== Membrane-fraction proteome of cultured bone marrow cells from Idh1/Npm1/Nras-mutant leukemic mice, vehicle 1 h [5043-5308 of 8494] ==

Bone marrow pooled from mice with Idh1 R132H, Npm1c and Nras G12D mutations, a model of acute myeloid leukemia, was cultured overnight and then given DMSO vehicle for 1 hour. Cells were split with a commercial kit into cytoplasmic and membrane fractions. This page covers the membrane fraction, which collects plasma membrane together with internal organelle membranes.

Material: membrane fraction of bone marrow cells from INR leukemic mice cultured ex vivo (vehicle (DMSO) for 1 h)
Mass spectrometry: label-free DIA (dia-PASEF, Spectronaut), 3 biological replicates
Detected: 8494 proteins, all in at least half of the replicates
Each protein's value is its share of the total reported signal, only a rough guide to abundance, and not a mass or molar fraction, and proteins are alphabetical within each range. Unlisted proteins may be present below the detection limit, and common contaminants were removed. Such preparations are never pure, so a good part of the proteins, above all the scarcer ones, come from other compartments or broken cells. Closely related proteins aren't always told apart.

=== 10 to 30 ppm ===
Lysosomal cobalamin transporter ABCD4 (Abcd4)  usual location: endoplasmic reticulum and lysosome
BRCA1-A complex subunit Abraxas 1 (Abraxas1)  usual location: nucleus
BRISC complex subunit Abraxas 2 (Abraxas2)  usual location: cytoplasm and nucleus
Arf-GAP with coiled-coil, ANK repeat and PH domain-containing protein 1 (Acap1)  usual location: recycling endosome membrane
Beta-centractin (Actr1b)  usual location: cytoplasm and cytoskeleton
Uncharacterized aarF domain-containing protein kinase 2 (Adck2)  usual location: mitochondrion and membrane
Aftiphilin (Aftph)  usual location: cytoplasm and perinuclear region
Arf-GAP with GTPase, ANK repeat and PH domain-containing protein 2 (Agap2)  usual location: cytoplasm and nucleus
S-adenosylhomocysteine hydrolase-like protein 1 (Ahcyl1)  usual location: endoplasmic reticulum and cytoplasm
Aldo-keto reductase family 1 member C13 (Akr1c13)
Dolichyl pyrophosphate Man9GlcNAc2 alpha-1,3-glucosyltransferase (Alg6)  usual location: endoplasmic reticulum
Ankyrin repeat domain-containing protein 11 (Ankrd11)  usual location: nucleus
AP-1 complex subunit sigma-3 (Ap1s3)  usual location: Golgi and cytoplasmic vesicle membrane
Arfaptin-2 (Arfip2)  usual location: Golgi
AT-rich interactive domain-containing protein 4B (Arid4b)  usual location: nucleus
Histone chaperone ASF1B (Asf1b)  usual location: nucleus and cytoplasm
Cyclic AMP-dependent transcription factor ATF-1 (Atf1)  usual location: nucleus
V-type proton ATPase subunit d 2 (Atp6v0d2)
Attractin (Atrn)  usual location: cell membrane
Ataxin-3 (Atxn3)  usual location: nucleus and lysosome
BAG family molecular chaperone regulator 2 (Bag2)
Biogenesis of lysosome-related organelles complex 1 subunit 4 (Bloc1s4)  usual location: cytoplasm
BLOC-1-related complex subunit 7 (Borcs7)  usual location: lysosome
Bromodomain-containing protein 9 (Brd9)  usual location: nucleus
Peregrin (Brpf1)  usual location: nucleus and chromosome
Voltage-dependent L-type calcium channel subunit alpha-1S (Cacna1s)  usual location: cell membrane and sarcolemma
Cysteine--tRNA ligase, cytoplasmic (Cars1)  usual location: cytoplasm
Peripheral plasma membrane protein CASK (Cask)  usual location: nucleus and cytoplasm
Coiled-coil domain-containing protein 69 (Ccdc69)  usual location: cytoplasm and cytoskeleton
Cyclin-H (Ccnh)  usual location: nucleus
T-cell-specific surface glycoprotein CD28 (Cd28)  usual location: cell membrane
CMRF35-like molecule 1 (Cd300lf)  usual location: cell membrane
Cell division cycle protein 16 homolog (Cdc16)
Cell division cycle protein 27 homolog (Cdc27)  usual location: nucleus and cytoplasm
Cell division cycle-associated protein 7 (Cdca7)  usual location: nucleus and cytoplasm
Cyclin-dependent kinase 12 (Cdk12)  usual location: nucleus
Mitochondrial tRNA methylthiotransferase CDK5RAP1 (Cdk5rap1)  usual location: mitochondrion
Cyclin-dependent kinase 7 (Cdk7)  usual location: nucleus and cytoplasm
Cyclin-dependent kinase inhibitor 1B (Cdkn1b)  usual location: nucleus and cytoplasm
Centrosomal protein of 170 kDa (Cep170)  usual location: cytoplasm and cytoskeleton
Chondroadherin (Chad)  usual location: secreted and extracellular space
Chromatin assembly factor 1 subunit A (Chaf1a)  usual location: nucleus
Chromodomain-helicase-DNA-binding protein 1 (Chd1)  usual location: nucleus and cytoplasm
Inhibitor of nuclear factor kappa-B kinase subunit alpha (Chuk)  usual location: cytoplasm and nucleus
Probable cytosolic iron-sulfur protein assembly protein CIAO1 (Ciao1)  usual location: cytoplasm
Anamorsin (Ciapin1)  usual location: cytoplasm and nucleus
Corepressor interacting with RBPJ 1 (Cir1)  usual location: nucleus and cytoplasm
CDGSH iron-sulfur domain-containing protein 3, mitochondrial (Cisd3)  usual location: mitochondrion
Battenin (Cln3)  usual location: lysosome and late endosome
CCR4-NOT transcription complex subunit 10 (Cnot10)  usual location: cytoplasm and nucleus
CCR4-NOT transcription complex subunit 11 (Cnot11)  usual location: cytoplasm and nucleus
CCR4-NOT transcription complex subunit 7 (Cnot7)  usual location: nucleus and cytoplasm
Conserved oligomeric Golgi complex subunit 2 (Cog2)  usual location: Golgi
Conserved oligomeric Golgi complex subunit 3 (Cog3)  usual location: Golgi
Conserved oligomeric Golgi complex subunit 6 (Cog6)  usual location: Golgi
Cytoplasmic tRNA 2-thiolation protein 2 (Ctu2)  usual location: cytoplasm
D-2-hydroxyglutarate dehydrogenase, mitochondrial (D2hgdh)  usual location: mitochondrion
m7GpppN-mRNA hydrolase (Dcp2)  usual location: cytoplasm and p-body
Dynactin subunit 6 (Dctn6)  usual location: cytoplasm and cytoskeleton
DET1- and DDB1-associated protein 1 (Dda1)
ATP-dependent DNA helicase DDX31 (Ddx31)  usual location: nucleus and nucleolus
ATP-dependent RNA helicase DDX50 (Ddx50)  usual location: nucleus and nucleolus
Diacylglycerol kinase epsilon (Dgke)  usual location: membrane and cytoplasm
Dehydrodolichyl diphosphate synthase complex subunit Dhdds (Dhdds)  usual location: endoplasmic reticulum
Trans-1,2-dihydrobenzene-1,2-diol dehydrogenase (Dhdh)
Disco-interacting protein 2 homolog B (Dip2b)  usual location: cell projection and dendrite
5-hydroxymethyl-dUMP N-hydrolase (Dnph1)  usual location: cytoplasm and nucleus
Dipeptidyl peptidase 9 (Dpp9)  usual location: cytoplasm and cytosol
E3 ubiquitin-protein ligase DTX3L (Dtx3l)  usual location: cytoplasm and nucleus
Extracellular matrix protein 1 (Ecm1)  usual location: secreted and extracellular space
Egl nine homolog 1 (Egln1)  usual location: cytoplasm and nucleus
ER membrane protein complex subunit 9 (Emc9)  usual location: endoplasmic reticulum
Echinoderm microtubule-associated protein-like 3 (Eml3)  usual location: cytoplasm and cytoskeleton
Ectonucleoside triphosphate diphosphohydrolase 1 (Entpd1)  usual location: membrane and caveola
DNA excision repair protein ERCC-6-like (Ercc6l)  usual location: chromosome and centromere
Serine/threonine-protein kinase/endoribonuclease IRE1 (Ern1)  usual location: endoplasmic reticulum
ESF1 homolog (Esf1)  usual location: nucleus and nucleolus
Fatty acid desaturase 3 (Fads3)  usual location: endoplasmic reticulum
Constitutive coactivator of PPAR-gamma-like protein 2 (Fam120c)
F-box/WD repeat-containing protein 11 (Fbxw11)  usual location: cytoplasm and nucleus
FYVE, RhoGEF and PH domain-containing protein 4 (Fgd4)  usual location: cytoplasm and cytoskeleton
FHF complex subunit HOOK interacting protein 2A (Fhip2a)
Flt3-interacting zinc finger protein 1 (Fiz1)  usual location: cytoplasm and nucleus
Forkhead box protein O3 (Foxo3)  usual location: cytoplasm and cytosol
Folylpolyglutamate synthase, mitochondrial (Fpgs)  usual location: mitochondrion and cytoplasm
GA-binding protein subunit beta-2 (Gabpb2)  usual location: nucleus
Polypeptide N-acetylgalactosaminyltransferase 12 (Galnt12)  usual location: Golgi
Beta-1,3-galactosyl-O-glycosyl-glycoprotein beta-1,6-N-acetylglucosaminyltransferase (Gcnt1)  usual location: Golgi
Lysophospholipase D GDPD1 (Gdpd1)  usual location: cytoplasm and membrane
Guanine nucleotide-binding protein subunit alpha-12 (Gna12)  usual location: cell membrane and lateral cell membrane
Glucosamine-6-phosphate deaminase 2 (Gnpda2)  usual location: cytoplasm
Golgin subfamily A member 1 (Golga1)  usual location: Golgi and cytoplasmic vesicle
G patch domain-containing protein 11 (Gpatch11)  usual location: chromosome and centromere
GRIP1-associated protein 1 (Gripap1)  usual location: early endosome membrane and recycling endosome membrane
Glutathione S-transferase Mu 5 (Gstm5)  usual location: cytoplasm
Transcription initiation factor IIA subunit 1 (Gtf2a1)  usual location: nucleus
General transcription factor IIE subunit 2 (Gtf2e2)  usual location: nucleus
HAUS augmin-like complex subunit 5 (Haus5)  usual location: cytoplasm and cytoskeleton
Protein HGH1 homolog (Hgh1)
Hyccin 2 (Hycc2)  usual location: cytoplasm and cytosol
Interferon alpha/beta receptor 1 (Ifnar1)  usual location: cell membrane and late endosome
Phosphatidylinositol 3,4,5-trisphosphate 5-phosphatase 2 (Inppl1)  usual location: cytoplasm and cytosol
Interferon regulatory factor 2-binding protein 1 (Irf2bp1)  usual location: nucleus
Probable E3 ubiquitin-protein ligase IRF2BPL (Irf2bpl)  usual location: nucleus
Inositol 1,4,5-trisphosphate receptor-interacting protein-like 2 (Itpripl2)  usual location: membrane
Probable JmjC domain-containing histone demethylation protein 2C (Jmjd1c)  usual location: nucleus
Histone acetyltransferase KAT5 (Kat5)  usual location: nucleus and chromosome
Lysine-specific demethylase 2B (Kdm2b)  usual location: nucleus and nucleolus
Kinesin-like protein KIF1B (Kif1b)  usual location: cytoplasm and cytoskeleton
Kinesin-like protein KIF1C (Kif1c)  usual location: cytoplasm and cytoskeleton
Kinesin-like protein KIF20B (Kif20b)  usual location: nucleus and cytoplasm
Krev interaction trapped protein 1 (Krit1)  usual location: cytoplasm and cytoskeleton
Lethal(3)malignant brain tumor-like protein 3 (L3mbtl3)  usual location: nucleus
Protein lin-54 homolog (Lin54)  usual location: nucleus
Lipoyl amidotransferase LIPT1, mitochondrial (Lipt1)  usual location: mitochondrion
Lipoma-preferred partner homolog (Lpp)  usual location: nucleus and cytoplasm
Leucine-rich repeat serine/threonine-protein kinase 2 (Lrrk2)  usual location: cytoplasmic vesicle and perikaryon
E3 ubiquitin-protein ligase listerin (Ltn1)  usual location: cytoplasm and cytosol
MAD2L1-binding protein (Mad2l1bp)  usual location: nucleus and nucleoplasm
E3 ubiquitin-protein transferase MAEA (Maea)  usual location: cytoplasm and nucleus
Mitochondrial assembly of ribosomal large subunit protein 1 (Malsu1)  usual location: mitochondrion
Mitogen-activated protein kinase 9 (Mapk9)  usual location: cytoplasm and nucleus
MBT domain-containing protein 1 (Mbtd1)  usual location: nucleus and chromosome
Multiple C2 and transmembrane domain-containing protein 2 (Mctp2)  usual location: membrane
Mediator of RNA polymerase II transcription subunit 11 (Med11)  usual location: nucleus
Mediator of RNA polymerase II transcription subunit 18 (Med18)  usual location: nucleus
Mediator of RNA polymerase II transcription subunit 8 (Med8)  usual location: nucleus
Methyltransferase-like 26 (Mettl26)
Microsomal glutathione S-transferase 2 (Mgst2)  usual location: endoplasmic reticulum and microsome membrane
MICAL-like protein 2 (Micall2)  usual location: cell membrane and cell junction
Protein MIS12 homolog (Mis12)  usual location: chromosome and centromere
Muskelin (Mkln1)  usual location: cytoplasm and cytosol
Methylmalonic aciduria type A homolog, mitochondrial (Mmaa)  usual location: mitochondrion and cytoplasm
ER membrane protein complex subunit 5 (Mmgt1)  usual location: endoplasmic reticulum and Golgi
MMS19 nucleotide excision repair protein homolog (Mms19)  usual location: nucleus and cytoplasm
Max-binding protein MNT (Mnt)  usual location: nucleus
MOB kinase activator 2 (Mob2)  usual location: nucleus and cytoplasm
MOB kinase activator 3A (Mob3a)
M-phase phosphoprotein 6 (Mphosph6)  usual location: nucleus and nucleolus
Large ribosomal subunit protein mL42 (Mrpl42)  usual location: mitochondrion
Male-specific lethal 1 homolog (Msl1)  usual location: nucleus and nucleoplasm
ATP synthase F(0) complex subunit a (Mtatp6)  usual location: mitochondrion
Mitochondrial ribosome-associated GTPase 1 (Mtg1)  usual location: mitochondrion
Mitochondrial transcription rescue factor 1 (Mtres1)  usual location: mitochondrion
NEDD8-activating enzyme E1 regulatory subunit (Nae1)  usual location: cell membrane
Bifunctional heparan sulfate N-deacetylase/N-sulfotransferase 2 (Ndst2)  usual location: Golgi
Negative elongation factor E (Nelfe)  usual location: nucleus and chromosome
NF-kappa-B-repressing factor (Nkrf)  usual location: nucleus and nucleolus
Nicotinamide/nicotinic acid mononucleotide adenylyltransferase 1 (Nmnat1)  usual location: nucleus and cytoplasm
Protein NPAT (Npat)  usual location: nucleus
Neuropilin-2 (Nrp2)  usual location: membrane
Bis(5'-nucleosyl)-tetraphosphatase [asymmetrical] (Nudt2)
Nucleolar and spindle-associated protein 1 (Nusap1)  usual location: cytoplasm and nucleus
ADP-ribose glycohydrolase OARD1 (Oard1)  usual location: nucleus and nucleoplasm
Protein O-GlcNAcase (Oga)  usual location: cytoplasm and nucleus
Oxidation resistance protein 1 (Oxr1)  usual location: mitochondrion and nucleus
PAX-interacting protein 1 (Paxip1)  usual location: nucleus and chromosome
Ethanolamine-phosphate cytidylyltransferase (Pcyt2)
PDZ and LIM domain protein 2 (Pdlim2)  usual location: cytoplasm and cytoskeleton
All trans-polyprenyl-diphosphate synthase PDSS2 (Pdss2)  usual location: mitochondrion
Protein pelota homolog (Pelo)  usual location: cytoplasm
E3 SUMO-protein ligase PIAS1 (Pias1)  usual location: nucleus and pml body
GPI ethanolamine phosphate transferase 1 (Pign)  usual location: endoplasmic reticulum
Phosphatidylinositol 4-phosphate 3-kinase C2 domain-containing subunit alpha (Pik3c2a)  usual location: cell membrane and cytoplasmic vesicle
Phosphatidylinositol 4,5-bisphosphate 3-kinase catalytic subunit delta isoform (Pik3cd)  usual location: cytoplasm
Protein PIMREG (Pimreg)  usual location: nucleus and nucleolus
Phospholipase A and acyltransferase 3 (Plaat3)  usual location: cell membrane and cytoplasm
Pleckstrin homology domain-containing family A member 1 (Plekha1)  usual location: cytoplasm and cell membrane
Serine/threonine-protein kinase PLK1 (Plk1)  usual location: nucleus and chromosome
Serine/threonine-protein phosphatase 2A 56 kDa regulatory subunit epsilon isoform (Ppp2r5e)  usual location: cytoplasm
Serine/threonine-protein phosphatase 4 regulatory subunit 1 (Ppp4r1)
Serine/threonine-protein phosphatase 6 regulatory subunit 3 (Ppp6r3)  usual location: cytoplasm and nucleus
Protease-associated domain-containing protein 1 (Pradc1)  usual location: secreted
Prolyl endopeptidase-like (Prepl)  usual location: cytoplasm and cytosol
cAMP-dependent protein kinase catalytic subunit alpha (Prkaca)  usual location: cytoplasm and cell membrane
Proline and serine-rich protein 1 (Proser1)
Gamma-secretase subunit PEN-2 (Psenen)  usual location: endoplasmic reticulum and Golgi
Proteasome inhibitor PI31 subunit (Psmf1)  usual location: cytoplasm and endoplasmic reticulum
Platelet-activating factor receptor (Ptafr)  usual location: cell membrane
Tyrosine-protein phosphatase non-receptor type 12 (Ptpn12)  usual location: cytoplasm and cell junction
Tyrosine-protein phosphatase non-receptor type 18 (Ptpn18)  usual location: nucleus and cytoplasm
Uncharacterized protein KIAA0930 homolog (Q3UE31)
Uncharacterized protein C1orf198 homolog (Q8C3W1)  usual location: cytoplasm
Queuine tRNA-ribosyltransferase accessory subunit 2 (Qtrt2)  usual location: cytoplasm and mitochondrion
Ras-related protein Rab-11A (Rab11a)  usual location: cell membrane and endosome membrane
Ras-related protein Rab-2B (Rab2b)  usual location: cell membrane and endoplasmic reticulum
Rab GTPase-binding effector protein 1 (Rabep1)  usual location: cytoplasm and early endosome
Rap guanine nucleotide exchange factor 2 (Rapgef2)  usual location: cytoplasm and perinuclear region
RNA-binding protein 12B-B (Rbm12b2)
RNA-binding protein 45 (Rbm45)  usual location: cytoplasm and nucleus
RELT-like protein 1 (Rell1)  usual location: cell membrane
All-trans-retinol 13,14-reductase (Retsat)  usual location: endoplasmic reticulum
Rhomboid domain-containing protein 2 (Rhbdd2)  usual location: Golgi
Serine/threonine-protein kinase RIO1 (Riok1)  usual location: cytoplasm and cytosol
Rho family-interacting cell polarization regulator 2 (Ripor2)  usual location: cytoplasm and cytoskeleton
E3 ubiquitin-protein ligase RNFT1 (Rnft1)  usual location: early endosome membrane
RNA-binding region-containing protein 3 (Rnpc3)  usual location: nucleus
Regulatory-associated protein of mTOR (Rptor)  usual location: cytoplasm and lysosome
RRP15-like protein (Rrp15)
RING finger and SPRY domain-containing protein 1 (Rspry1)  usual location: secreted
Sterile alpha motif domain-containing protein 1 (Samd1)  usual location: nucleus and chromosome
Histone-lysine N-methyltransferase SETD1A (Setd1a)  usual location: nucleus and chromosome
Splicing factor, suppressor of white-apricot homolog (Sfswap)  usual location: nucleus
Solute carrier family 12 member 2 (Slc12a2)  usual location: basolateral cell membrane
Solute carrier family 22 member 4 (Slc22a4)  usual location: apical cell membrane and mitochondrion
Sodium/hydrogen exchanger 9 (Slc9a9)  usual location: late endosome membrane and cell membrane
SAFB-like transcription modulator (Sltm)  usual location: nucleus
Mothers against decapentaplegic homolog 4 (Smad4)  usual location: cytoplasm and nucleus
SWI/SNF-related matrix-associated actin-dependent regulator of chromatin subfamily D member 1 (Smarcd1)  usual location: nucleus
Sorting nexin-14 (Snx14)  usual location: lysosome and late endosome membrane
Sorting nexin-15 (Snx15)  usual location: cytoplasm and membrane
Sorting nexin-30 (Snx30)  usual location: early endosome membrane
Cytospin-B (Specc1)  usual location: nucleus and membrane
Serum response factor-binding protein 1 (Srfbp1)  usual location: cytoplasm and perinuclear region
Protein SSXT (Ss18)  usual location: nucleus
StAR-related lipid transfer protein 7, mitochondrial (Stard7)  usual location: mitochondrion
Synaptogyrin-1 (Syngr1)  usual location: cytoplasmic vesicle and secretory vesicle
Synaptotagmin-like protein 1 (Sytl1)  usual location: endomembrane system and cell membrane
SUZ RNA-binding domain-containing (Szrd1)
TAF6-like RNA polymerase II p300/CBP-associated factor-associated factor 65 kDa subunit 6L (Taf6l)  usual location: nucleus
TBC1 domain family member 20 (Tbc1d20)  usual location: membrane
Tubulin-specific chaperone D (Tbcd)  usual location: cell junction and tight junction
F-box-like/WD repeat-containing protein TBL1X (Tbl1x)  usual location: nucleus
Tudor domain-containing protein 3 (Tdrd3)  usual location: cytoplasm and nucleus
CST complex subunit TEN1 (Ten1)  usual location: nucleus and chromosome
Terminal nucleotidyltransferase 4B (Tent4b)  usual location: nucleus and nucleolus
Thrombospondin-1 (Thbs1)  usual location: secreted and cell surface
TRAF-interacting protein with FHA domain-containing protein A (Tifa)  usual location: cytoplasm
TRAF-interacting protein with FHA domain-containing protein B (Tifab)
Toll-like receptor 6 (Tlr6)  usual location: cell membrane and cytoplasmic vesicle
Translation machinery-associated protein 16 (Tma16)  usual location: nucleus
Transmembrane channel-like protein 6 (Tmc6)  usual location: endoplasmic reticulum
E3 ubiquitin-protein ligase TM129 (Tmem129)  usual location: endoplasmic reticulum
Transmembrane protein 50B (Tmem50b)  usual location: endoplasmic reticulum and Golgi
Tumor necrosis factor alpha-induced protein 8-like protein 1 (Tnfaip8l1)  usual location: cytoplasm
Tumor necrosis factor receptor superfamily member 1A (Tnfrsf1a)  usual location: cell membrane and Golgi
Transportin-2 (Tnpo2)  usual location: cytoplasm and nucleus
Trinucleotide repeat-containing gene 6A protein (Tnrc6a)  usual location: cytoplasm and p-body
TNF receptor-associated factor 2 (Traf2)  usual location: cytoplasm
TNF receptor-associated factor 3 (Traf3)  usual location: cytoplasm and endosome
Trafficking protein particle complex subunit 2 (Trappc2)  usual location: cytoplasm and perinuclear region
Thioredoxin-like protein 4A (Txnl4a)  usual location: nucleus
NEDD8-activating enzyme E1 catalytic subunit (Uba3)
Ubiquitin-associated and SH3 domain-containing protein A (Ubash3a)  usual location: cytoplasm and nucleus
Ubiquitin-conjugating enzyme E2 H (Ube2h)
Ubiquitin-conjugating enzyme E2 R2 (Ube2r2)
Upstream-binding protein 1 (Ubp1)  usual location: nucleus
Ubiquinol-cytochrome-c reductase complex assembly factor 3 (Uqcc3)  usual location: mitochondrion
Vimentin-type intermediate filament-associated coiled-coil protein (Vmac)  usual location: cytoplasm
Vacuolar protein sorting-associated protein 33B (Vps33b)  usual location: late endosome membrane and lysosome
Serine/threonine-protein kinase VRK3 (Vrk3)  usual location: nucleus and cytoplasm
Visinin-like protein 1 (Vsnl1)
WD repeat-containing protein 37 (Wdr37)  usual location: cytoplasm and nucleus
WD repeat domain phosphoinositide-interacting protein 3 (Wdr45b)  usual location: preautophagosomal structure and lysosome
ATPase WRNIP1 (Wrnip1)  usual location: nucleus and cytoplasm
3'-5' RNA helicase YTHDC2 (Ythdc2)  usual location: cytoplasm and perinuclear region
Zinc finger and BTB domain-containing protein 7B (Zbtb7b)  usual location: nucleus
Palmitoyltransferase ZDHHC4 (Zdhhc4)  usual location: endoplasmic reticulum and Golgi
mRNA decay activator protein ZFP36L2 (Zfp36l2)  usual location: nucleus and cytoplasm
E3 ubiquitin-protein ligase ZFP91 (Zfp91)  usual location: nucleus
Zinc finger protein 263 (Znf263)  usual location: nucleus
Zinc finger protein 385A (Znf385a)  usual location: cytoplasm and nucleus
Zinc finger protein 830 (Znf830)  usual location: nucleus and chromosome
NFX1-type zinc finger-containing protein 1 (Znfx1)  usual location: mitochondrion and cytoplasm
Zinc finger protein ZPR1 (Zpr1)  usual location: nucleus and cytoplasm
Outer kinetochore KNL1 complex subunit ZWINT (Zwint)  usual location: nucleus and chromosome